## DZNep versus vehicle in mock-infected primary human bronchial epithelial cells

Primary normal human bronchial epithelial (NHBE) cells from several donors were grown to near confluence, then moved to growth-factor-free basal medium for a day. They were pretreated for 6 h with 1.5 µM DZNep (3-deazaneplanocin A) or PBS, mock-infected, and harvested 36 h later. DZNep inhibits S-adenosylhomocysteine hydrolase, so S-adenosylhomocysteine builds up and broadly blocks SAM-dependent methyltransferases, including the host cap 2'-O-methyltransferase MTr1 and the histone methyltransferase EZH2. Each treated culture is compared with a vehicle culture from the same donor.

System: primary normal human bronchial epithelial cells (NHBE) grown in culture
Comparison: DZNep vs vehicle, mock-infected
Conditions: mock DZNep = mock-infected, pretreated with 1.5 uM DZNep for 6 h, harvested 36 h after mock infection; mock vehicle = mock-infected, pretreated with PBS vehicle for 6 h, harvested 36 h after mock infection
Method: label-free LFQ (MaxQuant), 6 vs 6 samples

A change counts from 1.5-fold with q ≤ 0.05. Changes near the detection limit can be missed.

Of 5432 proteins compared, 97 were higher and 71 lower in “mock DZNep” than in “mock vehicle”.

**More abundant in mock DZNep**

| gene | fold | same direction in |
| --- | --- | --- |
| IGFL1 | 4x | 5/5 |
| MAB21L4 | 3.5x | 6/6 |
| ANXA9 | 2.9x | 6/6 |
| GLUL | 2.9x | 6/6 |
| KLK10 | 2.9x | 6/6 |
| IL36RN | 2.8x | 6/6 |
| RPTN | 2.8x | 6/6 |
| NOP53 | 2.7x | 6/6 |
| NOP9 | 2.6x | 5/6 |
| IL36G | 2.4x | 6/6 |
| TNFAIP2 | 2.3x | 6/6 |
| THBD | 2.3x | 6/6 |
| MUC1 | 2.2x | 6/6 |
| KLK6 | 2.2x | 5/6 |
| TIMP1 | 2.1x | 6/6 |
| GDA | 2.1x | 6/6 |
| GDF15 | 2.1x | 6/6 |
| PINX1 | 2.1x | 6/6 |
| NTN4 | 2.1x | 3/3 |
| UPK3BL2/UPK3BL1 | 2.1x | 6/6 |
| QSOX1 | 2x | 6/6 |
| VSIG10L | 2x | 6/6 |
| PI3 | 2x | 6/6 |
| CRCT1 | 2x | 5/5 |
| TPD52L1 | 2x | 6/6 |
| SORBS2 | 2x | 6/6 |
| SHROOM3 | 1.9x | 6/6 |
| GDAP1 | 1.9x | 6/6 |
| NF2 | 1.9x | 6/6 |
| IVL | 1.9x | 6/6 |
| LIMK2 | 1.9x | 6/6 |
| ECHDC1 | 1.9x | 4/4 |
| PTPN3 | 1.9x | 6/6 |
| SLPI | 1.9x | 5/6 |
| CASZ1 | 1.8x | 6/6 |
| SERPINB2 | 1.8x | 6/6 |
| SAA1 | 1.8x | 5/6 |
| TOR1B | 1.8x | 6/6 |
| CARD18 | 1.8x | 4/4 |
| NDRG2 | 1.8x | 5/6 |
| ALCAM | 1.8x | 6/6 |
| AAR2 | 1.8x | 6/6 |
| EPS8L1 | 1.8x | 6/6 |
| ARHGEF10L | 1.8x | 5/6 |
| SREK1IP1 | 1.8x | 6/6 |
| LY6D | 1.7x | 5/6 |
| CMTR2 | 1.7x | 6/6 |
| RDH13 | 1.7x | 6/6 |
| MGLL | 1.7x | 6/6 |
| DERPC | 1.7x | 6/6 |
| PPAN | 1.7x | 5/5 |
| MAPKAPK3 | 1.7x | 6/6 |
| CBLL1 | 1.7x | 6/6 |
| LGALSL | 1.7x | 6/6 |
| AGR2 | 1.7x | 6/6 |
| NEBL | 1.7x | 6/6 |
| CST6 | 1.7x | 6/6 |
| DMKN | 1.7x | 6/6 |
| GPRC5A | 1.7x | 5/6 |
| CCDC86 | 1.7x | 6/6 |
| HSPB8 | 1.7x | 6/6 |
| SPOUT1 | 1.6x | 5/5 |
| RND3 | 1.6x | 6/6 |
| USP6NL | 1.6x | 6/6 |
| SORT1 | 1.6x | 6/6 |
| SAMD9 | 1.6x | 6/6 |
| METTL13 | 1.6x | 6/6 |
| ACAP2 | 1.6x | 6/6 |
| H2AZ2/H2AZ1 | 1.6x | 6/6 |
| CRNN | 1.6x | 5/6 |
| YTHDC1 | 1.6x | 6/6 |
| S100P | 1.6x | 6/6 |
| SERPINB7 | 1.6x | 6/6 |
| NSUN2 | 1.6x | 6/6 |
| CZIB | 1.6x | 6/6 |
| TRIM16 | 1.6x | 6/6 |
| GNL2 | 1.6x | 6/6 |
| COL12A1 | 1.6x | 6/6 |
| NCCRP1 | 1.6x | 6/6 |
| RBM28 | 1.6x | 6/6 |
| SH2D4A | 1.6x | 6/6 |
| CDC42EP1 | 1.6x | 6/6 |
| SCEL | 1.6x | 6/6 |
| QKI | 1.5x | 6/6 |
| MTCL1 | 1.5x | 6/6 |
| SULT2B1 | 1.5x | 6/6 |
| TECPR1 | 1.5x | 6/6 |
| RIPK3 | 1.5x | 6/6 |
| PPL | 1.5x | 6/6 |
| NIBAN2 | 1.5x | 6/6 |
| S100A12 | 1.5x | 6/6 |
| ANKRD13A | 1.5x | 6/6 |
| OCLN | 1.5x | 6/6 |
| EVPL | 1.5x | 6/6 |
| SOD2 | 1.5x | 6/6 |
| CYCS | 1.5x | 5/6 |
| DAG1 | 1.5x | 6/6 |

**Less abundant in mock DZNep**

| gene | fold | same direction in |
| --- | --- | --- |
| MFAP2 | 6.8x | 3/3 |
| CCND2 | 3.5x | 6/6 |
| MUC4 | 3.1x | 4/4 |
| ESPN | 2.7x | 3/3 |
| DIDO1 | 2.6x | 2/2 |
| ALKBH5 | 2.6x | 4/4 |
| SEMA3C | 2.6x | 6/6 |
| SEMA4B | 2.3x | 5/5 |
| ATE1 | 2.3x | 5/5 |
| POLR2D | 2.3x | 4/4 |
| CCDC8 | 2.2x | 6/6 |
| POLR2I | 2.1x | 5/5 |
| AREG | 2.1x | 3/3 |
| UGGT2 | 2.1x | 4/4 |
| JAG1 | 2.1x | 6/6 |
| SERPINE1 | 2.1x | 6/6 |
| TNFRSF10A | 2.1x | 4/4 |
| RFC4 | 2.1x | 6/6 |
| SMURF2 | 2.1x | 5/6 |
| FADS2 | 2x | 6/6 |
| PTPN9 | 2x | 6/6 |
| DERL1 | 2x | 6/6 |
| PTPN14 | 1.9x | 5/6 |
| PHLDB1 | 1.9x | 5/6 |
| MT2A/MT1G/MT1M | 1.9x | 6/6 |
| CBLC | 1.8x | 6/6 |
| PJA2 | 1.8x | 6/6 |
| FILIP1L | 1.8x | 5/6 |
| SERINC3 | 1.8x | 6/6 |
| SP100 | 1.8x | 6/6 |
| CSNK1G2 | 1.8x | 5/5 |
| SLC6A8 | 1.7x | 6/6 |
| ATL2 | 1.7x | 6/6 |
| ZC3HC1 | 1.7x | 6/6 |
| PEX16 | 1.7x | 5/6 |
| FAR1 | 1.7x | 6/6 |
| MAP1B | 1.7x | 6/6 |
| FUCA1 | 1.7x | 6/6 |
| IRF3 | 1.7x | 6/6 |
| L1CAM | 1.7x | 6/6 |
| TOMM20 | 1.7x | 6/6 |
| TGFB1I1 | 1.7x | 5/5 |
| MGMT | 1.7x | 6/6 |
| HYI | 1.6x | 6/6 |
| DGKH | 1.6x | 6/6 |
| NTAN1 | 1.6x | 6/6 |
| DCAF6 | 1.6x | 5/5 |
| RASSF6 | 1.6x | 6/6 |
| DUT | 1.6x | 6/6 |
| TGFBI | 1.6x | 6/6 |
| TRPM4 | 1.6x | 6/6 |
| NT5DC2 | 1.6x | 6/6 |
| SMAD4 | 1.5x | 6/6 |
| IFITM3 | 1.5x | 5/6 |
| ATP5F1D | 1.5x | 6/6 |
| XIAP | 1.5x | 6/6 |
| CCM2 | 1.5x | 6/6 |
| AMPD2 | 1.5x | 6/6 |
| ANTXR2 | 1.5x | 6/6 |
| HOOK2 | 1.5x | 6/6 |
| SPPL2A | 1.5x | 6/6 |
| CRAT | 1.5x | 6/6 |
| NGDN | 1.5x | 6/6 |
| PLEK2 | 1.5x | 6/6 |
| ZNF638 | 1.5x | 6/6 |

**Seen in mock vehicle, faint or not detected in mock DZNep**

| symbol | replicates detected |
| --- | --- |
| THSD4 | 6/6 |
| PLA2G4E | 5/6 |
| FAM89B | 5/6 |
| CHMP6 | 5/6 |
| MCOLN1 | 5/6 |
| FUNDC2 | 5/6 |

DZNep raised squamous and barrier-type proteins such as repetin, CRCT1, elafin, kallikreins 6 and 10 and IL-36γ and its antagonist, along with nucleolar ribosome-biogenesis proteins (NOP53, NOP9, PPAN) and the rRNA methyltransferase SPOUT1. Mucin-4, amphiregulin, PAI-1 and cyclin D2 fell. Several of the induced proteins, including glutamine synthetase, MUC1 and IL36RN, also rise when these cells are infected with SARS-CoV or SARS-CoV-2 without the drug.